**Arachidonic acid (entries 1 to 157 of 315)**

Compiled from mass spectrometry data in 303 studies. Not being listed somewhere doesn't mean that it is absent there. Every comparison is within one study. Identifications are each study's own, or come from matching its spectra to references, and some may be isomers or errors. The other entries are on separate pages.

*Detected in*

  blood plasma (Homo sapiens) | 49 studies
  blood serum (Homo sapiens) | 29 studies
  blood serum (Mus musculus) | 23 studies
  liver (Mus musculus) | 16 studies
  blood plasma (Mus musculus) | 15 studies
  feces (Homo sapiens) | 14 studies
  heart (Mus musculus) | 10 studies
  brain (Mus musculus) | 5 studies
  bone marrow-derived macrophages (Mus musculus) | 5 studies
  kidney (Mus musculus) | 5 studies
  skeletal muscle (Mus musculus) | 5 studies
  cecal contents (Mus musculus) | 5 studies
  blood (Homo sapiens) | 4 studies
  lung (Mus musculus) | 4 studies
  feces (Mus musculus) | 4 studies
  blood plasma (Rattus norvegicus) | 4 studies
  skeletal muscle (Bos taurus) | 3 studies
  breast milk (Homo sapiens) | 3 studies
  cerebrospinal fluid (Homo sapiens) | 3 studies
  red blood cells (Homo sapiens) | 3 studies
  retina (Mus musculus) | 3 studies
  hippocampus (Mus musculus) | 3 studies
  liver (Rattus norvegicus) | 3 studies
  feces (microbial community with Homo sapiens) | 3 studies
  blood serum (Canis lupus familiaris) | 2 studies
  Huh-7 Lok cells (Homo sapiens) | 2 studies
  fibroblasts (Homo sapiens) | 2 studies
  skeletal muscle (Homo sapiens) | 2 studies
  PC-3 cells (Homo sapiens) | 2 studies
  liver (Homo sapiens) | 2 studies
  A375 cells (Homo sapiens) | 2 studies
  HEK293 cells (Homo sapiens) | 2 studies
  gastrocnemius muscle (Mus musculus) | 2 studies
  sciatic nerve (Mus musculus) | 2 studies
  basal ganglia (Mus musculus) | 2 studies
  cerebellum (Mus musculus) | 2 studies
  cerebral cortex (Mus musculus) | 2 studies
  hypothalamus (Mus musculus) | 2 studies
  medulla (Mus musculus) | 2 studies
  midbrain (Mus musculus) | 2 studies
  olfactory bulb (Mus musculus) | 2 studies
  pons (Mus musculus) | 2 studies
  thalamus (Mus musculus) | 2 studies
  red blood cells (Mus musculus) | 2 studies
  cecum (Mus musculus) | 2 studies
  cortex (Mus musculus) | 2 studies
  colon (Mus musculus) | 2 studies
  right ventricle (Rattus norvegicus) | 2 studies
  eggs (Aedes albopictus) | 1 study
  whole animal (Aphaenogaster picea) | 1 study
  blood serum (Bos indicus) | 1 study
  follicular fluid (Bos taurus) | 1 study
  corpus luteum (Bos taurus) | 1 study
  blood serum (Bos taurus) | 1 study
  blood plasma (Bos taurus) | 1 study
  uterine fluid (Bos taurus) | 1 study
  cultured cells (Breviolum minutum) | 1 study
  whole animal (Caenorhabditis elegans) | 1 study
  duodenum (Canis lupus familiaris) | 1 study
  ileum (Canis lupus familiaris) | 1 study
  MDCK cells (Canis lupus familiaris) | 1 study
  1771 cells (Canis lupus familiaris) | 1 study
  17CM98 cells (Canis lupus familiaris) | 1 study
  Abram cells (Canis lupus familiaris) | 1 study
  Angus cells (Canis lupus familiaris) | 1 study
  Bliley cells (Canis lupus familiaris) | 1 study
  CML10C2 cells (Canis lupus familiaris) | 1 study
  CML6M cells (Canis lupus familiaris) | 1 study
  CMT12 cells (Canis lupus familiaris) | 1 study
  CMT27 cells (Canis lupus familiaris) | 1 study
  CTAC cells (Canis lupus familiaris) | 1 study
  Cindy-HSA cells (Canis lupus familiaris) | 1 study
  DH82 cells (Canis lupus familiaris) | 1 study
  Den-HSA cells (Canis lupus familiaris) | 1 study
  Gracie cells (Canis lupus familiaris) | 1 study
  HMPOS cells (Canis lupus familiaris) | 1 study
  Kinsey cells (Canis lupus familiaris) | 1 study
  McKinley cells (Canis lupus familiaris) | 1 study
  Moresco cells (Canis lupus familiaris) | 1 study
  Nike cells (Canis lupus familiaris) | 1 study
  OS24 cells (Canis lupus familiaris) | 1 study
  OSA8 cells (Canis lupus familiaris) | 1 study
  PARKS cells (Canis lupus familiaris) | 1 study
  SB cells (Canis lupus familiaris) | 1 study
  STSA-1 cells (Canis lupus familiaris) | 1 study
  Tyler1 cells (Canis lupus familiaris) | 1 study
  Tyler2 cells (Canis lupus familiaris) | 1 study
  Yamane cells (Canis lupus familiaris) | 1 study
  whole larvae (Centroptilum triangulifer) | 1 study
  mother bulb (Corydalis yanhusuo) | 1 study
  son bulb (Corydalis yanhusuo) | 1 study
  root (Cynodon transvaalensis with Belonolaimus longicaudatus) | 1 study
  larva (Danio rerio) | 1 study
  head (Drosophila melanogaster) | 1 study
  feces (Felis catus) | 1 study
  pancreas (Homo sapiens) | 1 study
  scalp (Homo sapiens) | 1 study
  AML cell lines (Homo sapiens) | 1 study
  white adipose tissue (Homo sapiens) | 1 study
  Huh7 cells (Homo sapiens) | 1 study
  keratinocytes (Homo sapiens) | 1 study
  melanoma cells (Homo sapiens) | 1 study
  sputum (Homo sapiens) | 1 study
  pancreatic cyst fluid (Homo sapiens) | 1 study
  pluripotent stem cells (Homo sapiens) | 1 study
  induced neurons (Homo sapiens) | 1 study
  subcutaneous adipose tissue (Homo sapiens) | 1 study
  GSC 8-11 cells (Homo sapiens) | 1 study
  muscle (Homo sapiens) | 1 study
  K562 cells (Homo sapiens) | 1 study
  iPSC-derived cardiomyocytes (Homo sapiens) | 1 study
  blood serum (Homo sapiens with Plasmodium falciparum) | 1 study
  jejunum lumen (Homo sapiens) | 1 study
  melanoma xenograft tumor (Homo sapiens with Mus musculus) | 1 study
  xenograft tumor (Homo sapiens with Mus musculus) | 1 study
  umbilical cord blood plasma (Homo sapiens) | 1 study
  cord blood plasma (Homo sapiens) | 1 study
  saliva (Homo sapiens) | 1 study
  intestinal lumen (Homo sapiens) | 1 study
  stool (Homo sapiens) | 1 study
  thyroid (Homo sapiens) | 1 study
  fallopian tube epithelial cells (Homo sapiens) | 1 study
  ovarian cancer cells (Homo sapiens) | 1 study
  cerebellum (Homo sapiens) | 1 study
  inferior temporal gyrus (Homo sapiens) | 1 study
  rectal tumor (Homo sapiens) | 1 study
  colorectal tumor (Homo sapiens) | 1 study
  A375-VR cells (Homo sapiens) | 1 study
  red blood cells (Homo sapiens with Babesia divergens) | 1 study
  HAP1 cells (Homo sapiens) | 1 study
  iPSC-derived microglia (Homo sapiens) | 1 study
  urine (Homo sapiens) | 1 study
  clear cell renal cell carcinoma (Homo sapiens) | 1 study
  kidney (Homo sapiens) | 1 study
  microglia (Homo sapiens) | 1 study
  left ventricle (Homo sapiens) | 1 study
  right atrium (Homo sapiens) | 1 study
  right ventricle (Homo sapiens) | 1 study
  MDA-MB-231 cells (Homo sapiens) | 1 study
  brain (Mesocricetus auratus) | 1 study
  juvenile whole animal (Metacarcinus magister) | 1 study
  whole animal (Metacarcinus magister) | 1 study
  blood plasma (Mirounga angustirostris) | 1 study
  RAW264.7 cells (Mus musculus) | 1 study
  bone marrow (Mus musculus) | 1 study
  proximal small intestine (Mus musculus) | 1 study
  distal small intestine (Mus musculus) | 1 study
  peritoneal macrophages (Mus musculus) | 1 study
  hindbrain (Mus musculus) | 1 study
  induced pluripotent stem cells (Mus musculus) | 1 study
  embryonic stem cells (Mus musculus) | 1 study
  dorsal root ganglion (Mus musculus) | 1 study
  glioblastoma neurospheres (Mus musculus) | 1 study
  placenta (Mus musculus) | 1 study
  spinal cord (Mus musculus) | 1 study
  blood serum (Mus musculus with Pseudomonas aeruginosa) | 1 study
  blood (Mus musculus) | 1 study